## Proteins in heart mitochondria from mice expressing Ciona alternative oxidase, summed across a blue native gel lane [1-257 of 1286]

Mitochondria from the hearts of mice that carry the alternative oxidase (AOX) of the sea squirt Ciona intestinalis in all tissues were separated by blue native electrophoresis. The gel lane was cut into slices, and the proteins in each slice were identified by mass spectrometry; here the slices are added together to give the protein content of the whole preparation. AOX passes electrons from ubiquinol directly to oxygen, bypassing complexes III and IV without pumping protons, and these mice show no obvious change in normal physiology.

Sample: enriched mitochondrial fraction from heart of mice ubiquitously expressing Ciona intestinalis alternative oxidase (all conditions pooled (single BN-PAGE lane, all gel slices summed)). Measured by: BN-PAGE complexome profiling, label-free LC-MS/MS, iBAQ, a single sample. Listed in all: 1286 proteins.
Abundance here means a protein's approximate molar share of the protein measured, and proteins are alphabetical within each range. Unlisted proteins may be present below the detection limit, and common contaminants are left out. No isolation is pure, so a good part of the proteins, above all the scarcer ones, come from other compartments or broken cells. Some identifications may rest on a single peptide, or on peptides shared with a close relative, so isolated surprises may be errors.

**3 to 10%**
• Atp5f1a
• Atp5f1b
• Mb
• Slc25a4

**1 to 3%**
• Atp2a2
• Atp5c1
• Atp5d
• Atp5k
• Atp5mf
• Atp5mg
• Atp5pd
• Atp5po
• Ckmt2
• Cox4i1
• Cox6b1
• Cox6c
• Cox7a1
• Hadha
• mt-Atp8
• mt-Co2
• Ndufa4
• Slc25a3
• Uqcrc1
• Uqcrc2
• Vdac1

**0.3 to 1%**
• Acaa2
• Acadm
• Acadvl
• Aco2
• Acsl1
• Alb
• Atp5e
• Atp5f1
• Atp5mk
• Ckm
• Cox5a
• Cox5b
• Cox7c
• Cs
• Cyc1
• Cycs
• Etfa
• Etfb
• Etfdh
• Fabp3
• GAPDH
• Hadhb
• Idh2
• Mdh1
• Mdh2
• mt-Co3
• Ndufa10
• Ndufa11
• Ndufa12
• Ndufa13
• Ndufa5
• Ndufa8
• Ndufa9
• Ndufb4
• Ndufs1
• Ndufs3
• Ndufv1
• Pln
• Sdha
• Sdhb
• Slc25a11
• Slc25a5
• Uqcr10
• Uqcr11
• Uqcrb
• Uqcrfs1
• Uqcrq
• Vdac2

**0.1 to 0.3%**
• Acadl
• Acat1
• Actc1
• Aldoa
• Apoo
• Atp1a1
• Atp1b1
• Atp5mj
• Bdh1
• Casq2
• Cd36
• Chchd3
• Cisd1
• Cox6a2
• Cpn10-rs1
• Cpt1b
• Cpt2
• Crip2
• Csrp3
• Dld
• Echs1
• Eno3
• Fabp4
• Fh
• Fxyd1
• Got1
• Got2
• Hadh
• Idh3a
• Immt
• Ldhb
• Mgst3
• Micos13
• Mpc2
• mt-Atp6
• mt-Co1
• mt-Cytb
• mt-Nd1
• mt-Nd3
• Ndufa2
• Ndufa6
• Ndufa7
• Ndufab1
• Ndufb10
• Ndufb11
• Ndufb2
• Ndufb3
• Ndufb5
• Ndufb6
• Ndufb7
• Ndufb8
• Ndufb9
• Ndufc2
• Ndufs2
• Ndufs4
• Ndufs5
• Ndufs6
• Ndufs7
• Ndufs8
• Ndufv2
• Nnt
• Pdha1
• Pdhb
• Phb1
• Phb2
• Q8BSW8, Uncharacterized protein
• Sdhc
• Slc25a12
• Slc25a20
• Sod2
• Srl
• Tpi1
• Vdac3

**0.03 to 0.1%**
• Acads
• Acot13
• Aifm1
• Ak1
• Ak2
• Aldh2
• Apool
• Bcl2l13
• Brcc3
• Bsg
• Caprin1
• Coq9
• Cox20
• Cox7a2
• Cryab
• Decr1
• Dlat
• Dlst
• Ech1
• Eci1
• Eef1a2
• Gatd3
• Gbas
• Gstm1
• Higd1a
• Hrc
• Hspa5
• Hspa8
• Hspa9
• Hspd1
• Ivd
• Ldha
• Maob
• Mpc1
• mt-Nd5
• Mtch2
• Mtfp1
• Mtx2
• Myl3
• ND4
• ND4L
• Ndrg2
• Ndufa1
• Ndufa3
• Nme2
• Ogdh
• Oxct1
• Pebp1
• Pgam2
• Pgk1
• Pkm
• Ppia
• Prdx3
• Q61649, Alpha-globin mRNA
• Rap1gds1
• Reep5
• Samm50
• Sdhd
• Sepsecs
• Serpina1c
• Slc25a13
• Sucla2
• Tnni3
• Tnnt2
• Tom1l1
• Tomm22
• Tpm1
• Trim72
• Tub

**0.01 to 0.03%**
• 1700088E04Rik
• Acot2
• Akr1b3
• Arf3
• Arhgdia
• Atp6v0a4
• Atpif1
• Calr
• Cav3
• Ctsd
• EG433182
• Fth1
• Ghsr
• Gm9755
• Higd2a
• Hsd17b10
• Hsp90ab1
• Idh3b
• Idh3g
• Kgd4
• Letm1
• mt-Nd2
• Myl2
• Pitpnb
• Prdx2
• Pygm
• Rab1b
• Sdr39u1
• Serpina3k
• Slc16a1
• Sod1
• Suclg1
• Tf
• Tmem14c
• Tpt1
• Tuba1b
• Ubc
• Uqcrh
• Ywhae
• Ywhag
• Ywhaz
• Zfp451

The most abundant proteins are the cardiac ADP/ATP translocase (Slc25a4), subunits of ATP synthase, cytochrome c oxidase and complex III, and the mitochondrial creatine kinase Ckmt2, as expected for heart muscle mitochondria. Myoglobin, fatty acid binding protein 3 and the sarcoplasmic reticulum calcium pump Atp2a2 also rank high, so the preparation carries cytosolic and reticulum material from the cardiomyocytes.